Bos taurus GFPT1, Glutamine--fructose-6-phosphate transaminase (isomerizing) [F1MZY2]

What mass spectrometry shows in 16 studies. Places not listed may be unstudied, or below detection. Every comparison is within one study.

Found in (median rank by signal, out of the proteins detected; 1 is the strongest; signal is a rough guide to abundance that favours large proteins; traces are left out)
• embryo — rank 350 of 1700 (1 study)
• anterior pituitary — rank 570 of 3800 (1 study)
• 8-12 cell embryo — rank 390 of 1600 (1 study)
• submandibular gland — rank 610 of 3100 (1 study)
• arcuate nucleus — rank 800 of 4300 (1 study)
• granulosa cells — rank 800 of 4100 (1 study)
• oocytes — rank 400 of 840 (1 study)
• cumulus cells — rank 650 of 2100 (1 study)
• blastocyst — rank 660 of 2200 (2 studies, 630 to 680)
• endometrial epithelial cells — rank 740 of 1700 (1 study)
• 4-6 cell embryo — rank 740 of 1600 (1 study)
• kidney — rank 1300 of 5200 (1 study)
• milk somatic cells — rank 770 of 1500 (1 study)
• testis — rank 1600 of 4400 (1 study)
• peripheral blood lymphocytes — rank 1100 of 1900 (1 study)
• rumen epithelium — rank 1400 of 3000 (1 study)
• myoblasts — rank 2900 of 4800 (1 study)